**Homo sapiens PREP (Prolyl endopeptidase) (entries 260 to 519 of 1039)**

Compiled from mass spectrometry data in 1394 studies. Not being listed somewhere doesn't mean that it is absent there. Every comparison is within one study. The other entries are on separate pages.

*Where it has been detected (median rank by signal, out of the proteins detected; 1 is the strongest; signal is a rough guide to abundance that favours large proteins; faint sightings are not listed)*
  AsPC-1 cells	rank 870 of 5300 (2 studies, 680 to 1100)
  neurons	rank 900 of 5800 (1 study)
  metastatic pancreatic ductal adenocarcinoma tumor	rank 990 of 7000 (1 study)
  aortic smooth muscle cells	rank 860 of 5300 (1 study)
  tear fluid	rank 620 of 2700 (6 studies, 190 to 700)
  bronchoalveolar lavage fluid	rank 520 of 1900 (4 studies, 450 to 1700)
  1321N1 cells	rank 1200 of 11000 (1 study)
  synovial membrane	rank 1000 of 7000 (1 study)
  hippocampal graft (Homo sapiens with Mus musculus)	rank 1000 of 7600 (1 study)
  HaCaT cells (Homo sapiens with Human alphaherpesvirus 1)	rank 910 of 5800 (1 study)
  embryoid bodies	rank 1000 of 7200 (1 study)
  KARPAS-45 cells	rank 700 of 3400 (1 study)
  right atrium	rank 870 of 5200 (2 studies, 850 to 900)
  cortical neurons	rank 560 of 2200 (1 study)
  cardiac endothelial cells	rank 1100 of 8400 (1 study)
  monocyte-derived mature dendritic cells	rank 760 of 3900 (1 study)
  pancreatic islets	rank 830 of 4700 (3 studies, 730 to 1700)
  NCI-H292 cells	rank 550 of 2000 (1 study)
  ARPE-19 cells	rank 990 of 6600 (2 studies, 810 to 1200)
  induced pluripotent stem cells	rank 1000 of 7000 (20 studies, middle half 820 to 1400)
  NCI-H660 cells	rank 1200 of 9500 (1 study)
  MelJuSo cells	rank 870 of 5000 (2 studies, 620 to 1100)
  kidney organoids	rank 760 of 3800 (2 studies, 200 to 1300)
  bladder cancer cell lines	rank 860 of 4900 (1 study)
  C-28/I2 cells	rank 760 of 3800 (1 study)
  3D bone model	rank 710 of 3300 (1 study)
  parietal cortex	rank 750 of 3700 (1 study)
  PLB-985 cells	rank 950 of 5900 (1 study)
  gastric cancer cell lines	rank 1100 of 7500 (1 study)
  cultured cancer cells	rank 1100 of 8300 (1 study)
  293T cells (Homo sapiens with Severe acute respiratory syndrome coronavirus 2)	rank 1100 of 7600 (1 study)
  frontal cortex	rank 740 of 3500 (6 studies, 440 to 1800)
  meibomian gland carcinoma cells	rank 760 of 3800 (1 study)
  neural progenitor cells	rank 780 of 4000 (6 studies, 440 to 1500)
  cardiac organoids	rank 900 of 5200 (2 studies, 640 to 1200)
  left atrium	rank 910 of 5300 (1 study)
  SW1990 cells	rank 1000 of 7000 (1 study)
  OECM-1 cells	rank 1000 of 6700 (1 study)
  DAOY cells	rank 960 of 5900 (2 studies, 540 to 1400)
  iPSC-derived endothelial cells	rank 1000 of 6700 (1 study)
  articular chondrocytes	rank 1100 of 7200 (1 study)
  P12-ICHIKAWA cells	rank 720 of 3300 (1 study)
  T cells	rank 770 of 3700 (7 studies, 620 to 1800)
  intervertebral disc	rank 470 of 1400 (1 study)
  occipital cortex	rank 780 of 3800 (1 study)
  RC-K8 cells	rank 1100 of 7800 (1 study)
  liver endothelial cells	rank 1200 of 8400 (1 study)
  left ventricle	rank 900 of 5000 (5 studies, 690 to 1100)
  keratinocytes	rank 810 of 4100 (6 studies, 450 to 1300)
  Jurkat cells	rank 980 of 5900 (18 studies, middle half 660 to 1200)
  HCCLM3 cells	rank 970 of 5800 (1 study)
  colon	rank 840 of 4300 (9 studies, middle half 560 to 940)
  HL-60 cells	rank 860 of 4600 (6 studies, 460 to 1400)
  hESC-derived organoids	rank 1100 of 7200 (1 study)
  Flp-In 293 cells	rank 1100 of 7700 (1 study)
  brain endothelial cells	rank 1200 of 8500 (1 study)
  ABC-1 cells	rank 740 of 3300 (1 study)
  U937 cells	rank 940 of 5400 (6 studies, 310 to 1900)
  SK-N-BE(2) cells	rank 1000 of 6600 (2 studies, 840 to 1200)
  left atrial appendage	rank 600 of 2200 (1 study)
  NB1 cells	rank 1200 of 8300 (2 studies, 620 to 1700)
  A375 cells	rank 980 of 5800 (15 studies, middle half 790 to 1300)
  mature monocyte-derived dendritic cells (Homo sapiens with human herpesvirus 1)	rank 800 of 3800 (1 study)
  leukemic stem/progenitor cells	rank 1200 of 7800 (1 study)
  dermal lymphatic endothelial cells	rank 890 of 4600 (1 study)
  MOLM-13 cells	rank 910 of 4800 (4 studies, 500 to 1200)
  OVCAR-8 cells	rank 1000 of 6000 (3 studies, 1000 to 1300)
  endometrium	rank 830 of 4000 (1 study)
  myoblasts	rank 680 of 2700 (2 studies, 290 to 1100)
  GSC456 glioblastoma stem cells	rank 1100 of 7000 (1 study)
  lung endothelial cells	rank 1200 of 8500 (1 study)
  temporal lobe	rank 810 of 3800 (1 study)
  lung tumor	rank 990 of 5700 (4 studies, 400 to 2500)
  colon cancer cells	rank 1000 of 6100 (1 study)
  HAP1 cells	rank 1100 of 7100 (11 studies, middle half 820 to 1200)
  endothelial colony forming cells	rank 1200 of 8300 (1 study)
  OCI-AML3 cells	rank 870 of 4300 (3 studies, 740 to 1300)
  HEK293 Flp-In cells	rank 1200 of 8400 (1 study)
  nasal epithelium ALI culture (Homo sapiens with Severe acute respiratory syndrome coronavirus 2)	rank 880 of 4300 (1 study)
  KYSE-270 cells	rank 1200 of 8300 (1 study)
  HEK293T cells (Homo sapiens with Severe acute respiratory syndrome coronavirus 2)	rank 970 of 5200 (1 study)
  HEK293 cells	rank 1000 of 5700 (50 studies, middle half 790 to 1500)
  HUVEC	rank 1100 of 6300 (6 studies, 820 to 1800)
  BJ fibroblasts	rank 670 of 2500 (1 study)
  kidney tubulointerstitium	rank 1100 of 6800 (1 study)
  Caco-2 cells	rank 940 of 4900 (6 studies, 590 to 1300)
  aortic endothelial cells	rank 1100 of 6100 (2 studies, 850 to 1300)
  glioma stem cells	rank 1100 of 7000 (3 studies, 950 to 2000)
  QBI-293 cells	rank 1100 of 7000 (1 study)
  mobilized peripheral blood CD34+ cells	rank 1200 of 8300 (1 study)
  RCC4 cells	rank 1100 of 6300 (1 study)
  BT40 cells	rank 940 of 4600 (1 study)
  kidney endothelial cells	rank 1300 of 8500 (1 study)
  OE33 cells	rank 930 of 4600 (2 studies, 690 to 1200)
  RD cells	rank 1200 of 7700 (2 studies)
  tumor	rank 1100 of 6200 (1 study)
  embryonic stem cells	rank 1200 of 7200 (5 studies, 570 to 1600)
  PC-3 and PC-3M cells	rank 710 of 2600 (1 study)
  cholangiocytes	rank 1200 of 7500 (1 study)
  HPAC cells	rank 680 of 2400 (3 studies, 81 to 1600)
  substantia nigra	rank 990 of 5000 (2 studies, 930 to 1000)
  NCI-H1975 cells	rank 1000 of 5500 (2 studies, 220 to 1800)
  OCI cells	rank 750 of 2900 (1 study)
  MCF10A cells	rank 950 of 4500 (10 studies, middle half 670 to 1200)
  Expi293F cells	rank 820 of 3400 (1 study)
  nasal epithelium ALI culture	rank 920 of 4300 (1 study)
  cancer-associated fibroblasts	rank 1200 of 6700 (2 studies, 680 to 1600)
  glioblastoma cells	rank 1100 of 6400 (5 studies, 520 to 2300)
  RKO cells	rank 1100 of 5600 (8 studies, middle half 950 to 1200)
  telencephalic organoids	rank 1100 of 5900 (1 study)
  jejunal enterocytes	rank 1100 of 6200 (1 study)
  CD34+ bone marrow cells	rank 910 of 4100 (1 study)
  platelets	rank 840 of 3500 (5 studies, 650 to 2000)
  AGS cells	rank 1000 of 5300 (3 studies, 830 to 1100)
  lymphoblastoid cells	rank 850 of 3600 (2 studies, 770 to 940)
  double-positive cells	rank 1100 of 5800 (1 study)
  H9 embryonic stem cells	rank 960 of 4600 (1 study)
  SCC61 cells	rank 830 of 3300 (1 study)
  NCI-H1650 cells	rank 830 of 3300 (1 study)
  NCI-H2030 cells	rank 1100 of 5600 (2 studies, 1000 to 1100)
  HUVEC-CS cells	rank 1100 of 5900 (1 study)
  right ventricle myocardium	rank 740 of 2600 (1 study)
  ovarian tumor	rank 1200 of 7300 (3 studies, 630 to 1600)
  Calu-3 cells	rank 1300 of 7400 (2 studies, 1100 to 1500)
  jejunal mucosa	rank 1200 of 6400 (1 study)
  hepatic progenitor cells	rank 850 of 3400 (1 study)
  HT-29 cells	rank 1300 of 7500 (5 studies, 1000 to 2100)
  Huh7 cells (Homo sapiens with MERS coronavirus)	rank 1200 of 6900 (1 study)
  Huh7 cells	rank 1200 of 7200 (11 studies, middle half 1000 to 1700)
  HPNE cells	rank 1000 of 4900 (1 study)
  SUP-T1 cells	rank 820 of 3100 (1 study)
  monocytes	rank 790 of 2900 (4 studies, 79 to 840)
  KM12 cells	rank 1100 of 5500 (2 studies, 430 to 1700)
  HaCaT cells	rank 1000 of 4900 (6 studies, 200 to 1800)
  monocytes (Homo sapiens with Zika virus)	rank 790 of 2800 (1 study)
  upper respiratory tract swabs (Homo sapiens with Severe acute respiratory syndrome coronavirus 2)	rank 510 of 1200 (1 study)
  skeletal muscle myotubes	rank 860 of 3400 (2 studies, 460 to 1300)
  skin	rank 870 of 3400 (11 studies, middle half 520 to 1100)
  CD8+ T cell clones	rank 790 of 2800 (1 study)
  liver spheroids	rank 1100 of 5900 (1 study)
  red blood cells	rank 420 of 800 (2 studies, 400 to 430)
  SW1710 cells	rank 750 of 2500 (1 study)
  MDA-MB-231 cells	rank 1000 of 4700 (35 studies, middle half 630 to 1300)
  thyroid gland	rank 950 of 4100 (2 studies, 210 to 1700)
  cerebral thrombus	rank 340 of 530 (1 study)
  iPSC-derived cardiomyocytes	rank 1000 of 4600 (8 studies, middle half 660 to 1400)
  CD4+ T cells	rank 1100 of 5300 (2 studies, 1000 to 1200)
  Panc-1 cells	rank 1100 of 5600 (8 studies, middle half 350 to 1400)
  NCH82 cells	rank 760 of 2600 (1 study)
  pancreatic tumor	rank 1100 of 5100 (4 studies, 730 to 1200)
  ileum	rank 900 of 3500 (1 study)
  MV4-11 cells	rank 1200 of 6300 (6 studies, 650 to 1600)
  QH cells	rank 900 of 3500 (1 study)
  brain microvascular endothelial cells	rank 1100 of 4900 (5 studies, 810 to 1100)
  293T cells	rank 1100 of 5400 (2 studies)
  MIA PaCa-2 cells	rank 1100 of 5200 (11 studies, middle half 510 to 1900)
  SCC13 cells	rank 1000 of 4400 (1 study)
  H441 cells	rank 1300 of 7700 (2 studies)
  SW620 cells	rank 1100 of 5000 (6 studies, 840 to 1600)
  perirhinal cortex	rank 1100 of 4900 (1 study)
  adrenal medulla	rank 750 of 2400 (1 study)
  monocyte-derived macrophages	rank 1000 of 4300 (9 studies, middle half 710 to 1600)
  synovial fibroblasts	rank 1200 of 6000 (1 study)
  SNU-387 cells	rank 1200 of 6300 (2 studies, 900 to 1500)
  pelvis	rank 1100 of 5400 (1 study)
  trophoblast stem cells	rank 1100 of 5200 (2 studies, 480 to 1700)
  HPB-ALL cells	rank 880 of 3200 (1 study)
  U2OS cells	rank 1100 of 5200 (18 studies, middle half 850 to 1600)
  melanoma	rank 1300 of 7300 (3 studies, 870 to 1400)
  heart left ventricle	rank 860 of 3100 (5 studies, 460 to 1400)
  HLE-B3 cells	rank 1000 of 4600 (1 study)
  NB4 cells	rank 1100 of 4900 (2 studies, 930 to 1200)
  A431/CCKBR cells	rank 920 of 3500 (1 study)
  dermal fibroblasts	rank 1200 of 5700 (8 studies, middle half 960 to 1400)
  SW48 cells	rank 900 of 3400 (1 study)
  prostate tumor xenograft	rank 600 of 1500 (1 study)
  Capan-2 cells	rank 930 of 3600 (2 studies, 160 to 1700)
  UPMM2 cells	rank 850 of 3000 (1 study)
  LNCaP cells	rank 1100 of 5000 (8 studies, middle half 940 to 1400)
  Huh7 cells (Homo sapiens with SARS coronavirus)	rank 1300 of 6500 (1 study)
  MEG-01 cells	rank 1300 of 7300 (2 studies, 1200 to 1500)
  K562 cells	rank 1200 of 5900 (23 studies, middle half 1000 to 1600)
  hepatocyte-like cells	rank 900 of 3300 (1 study)
  LN-229 cells	rank 840 of 2900 (1 study)
  EA.hy926 cells	rank 1400 of 7900 (2 studies, 1000 to 1800)
  lymph node perfusate	rank 610 of 1500 (1 study)
  granulosa cells	rank 1000 of 4000 (4 studies, 220 to 1400)
  brain	rank 1100 of 4500 (4 studies, 940 to 1300)
  OCI-Ly1 cells	rank 1400 of 7900 (1 study)
  CHP-212 cells	rank 690 of 1900 (1 study)
  medulla oblongata	rank 860 of 2900 (1 study)
  NT2-D1 cells	rank 1100 of 4800 (1 study)
  pancreas	rank 1100 of 4500 (5 studies, 720 to 1200)
  iPS cells	rank 990 of 3800 (4 studies, 680 to 1700)
  HepAD38 cells	rank 1100 of 4400 (1 study)
  lung adenocarcinoma cells	rank 1300 of 7100 (2 studies, 1300 to 1400)
  A549-ACE2 cells (Homo sapiens with Severe acute respiratory syndrome coronavirus 2)	rank 1200 of 5700 (3 studies, 1200 to 1800)
  reticulocytes	rank 550 of 1200 (1 study)
  dermal microvascular endothelial cells	rank 1300 of 6700 (2 studies, 780 to 1800)
  pancreatic cancer cells	rank 1300 of 7000 (2 studies, 730 to 2000)
  THP-1 cells (Homo sapiens with Mycobacterium marinum)	rank 890 of 3100 (1 study)
  bone marrow stromal cells	rank 850 of 2800 (2 studies, 840 to 870)
  Ewing sarcoma cells	rank 1400 of 7300 (1 study)
  iris	rank 850 of 2800 (1 study)
  Huh1 cells	rank 1200 of 5900 (2 studies, 870 to 1600)
  prostate tumor orthograft (Homo sapiens with Mus musculus)	rank 890 of 3000 (1 study)
  PC-3 cells	rank 1200 of 5800 (10 studies, middle half 950 to 1600)
  SiHa cells (Homo sapiens with Human papillomavirus type 16)	rank 1000 of 3900 (1 study)
  iPSC-derived microglia	rank 1100 of 4800 (4 studies, 520 to 1300)
  EGI-1 cells	rank 1200 of 5800 (1 study)
  SK-MEL-2 cells	rank 1300 of 6600 (1 study)
  JeKo-1 cells	rank 1200 of 5500 (1 study)
  T-REx-293 cells	rank 1400 of 7100 (2 studies, 970 to 1800)
  CD8+ T cells	rank 840 of 2600 (3 studies, 810 to 860)
  K029A cells	rank 1300 of 6600 (1 study)
  iPSC-derived astrocytes	rank 1400 of 6800 (4 studies, 1000 to 3500)
  CD8+ CAR-T cells	rank 1300 of 6400 (1 study)
  HSB-2 cells	rank 950 of 3300 (1 study)
  acute myeloid leukemia cells	rank 1100 of 4300 (1 study)
  urinary bladder	rank 920 of 3100 (2 studies, 780 to 1100)
  HEK293T cells	rank 1200 of 5400 (43 studies, middle half 1000 to 1600)
  trophectoderm-like cells	rank 1500 of 8600 (1 study)
  diffuse intrinsic pontine glioma cells	rank 1000 of 3800 (1 study)
  SK-MEL-239 cells	rank 1100 of 4700 (1 study)
  A549 cells	rank 1300 of 6300 (27 studies, middle half 1100 to 1900)
  SU.86.86 cells	rank 1500 of 7900 (1 study)
  SK-N-SH cells (Homo sapiens with Severe acute respiratory syndrome coronavirus 2)	rank 1100 of 4600 (1 study)
  RPE1 cells	rank 1000 of 3800 (4 studies, 240 to 1600)
  ovarian carcinoma	rank 1100 of 4400 (1 study)
  rectal cancer	rank 1100 of 4000 (1 study)
  OE19 cells	rank 970 of 3200 (1 study)
  white matter	rank 940 of 3100 (4 studies, 500 to 1500)
  bone marrow stromal stem cells	rank 1000 of 3700 (1 study)
  hippocampus	rank 1100 of 4100 (4 studies, 660 to 1400)
  conventional CD4+ T cells	rank 940 of 3000 (1 study)
  dermal interstitial fluid	rank 620 of 1300 (1 study)
  pluripotent stem cells	rank 1300 of 5600 (1 study)
  microglia	rank 1500 of 7200 (1 study)
  SUIT-2.028 cells	rank 720 of 1700 (1 study)
  U-87 MG cells	rank 1200 of 5200 (4 studies, 600 to 2500)
  peripheral blood AML blasts	rank 1300 of 5500 (1 study)
  BE(2)-C cells	rank 1300 of 5400 (2 studies, 880 to 1700)
  MCF-7 cells	rank 1200 of 4800 (26 studies, middle half 980 to 1500)
  SKOV3-IP1 cells	rank 1400 of 6300 (1 study)
  breast	rank 1100 of 4200 (4 studies, 730 to 1300)
  CD3+ T cells	rank 980 of 3100 (1 study)
  RT-112 cells	rank 890 of 2600 (2 studies, 240 to 1500)
  chronic lymphocytic leukemia cells	rank 1100 of 3800 (3 studies, 840 to 2500)
  olfactory neuroepithelial cells	rank 950 of 2900 (1 study)
  SD-1 cells	rank 1300 of 5700 (1 study)
  regulatory T cells	rank 980 of 3100 (1 study)
  ascending colon	rank 840 of 2300 (1 study)
  LS174T cells	rank 1200 of 4700 (2 studies, 630 to 1800)
  outer annulus fibrosus	rank 690 of 1500 (1 study)
  heart	rank 1000 of 3500 (4 studies, 420 to 2700)
  UPMD2 cells	rank 1000 of 3200 (1 study)
  iPSC-derived midbrain dopaminergic neurons	rank 1500 of 6800 (2 studies, 1400 to 1600)
  iPSC-derived macrophages	rank 1200 of 4500 (4 studies, 810 to 2400)
  HCC1937 cells	rank 1100 of 4100 (1 study)
  NP/inner annulus fibrosus	rank 560 of 990 (1 study)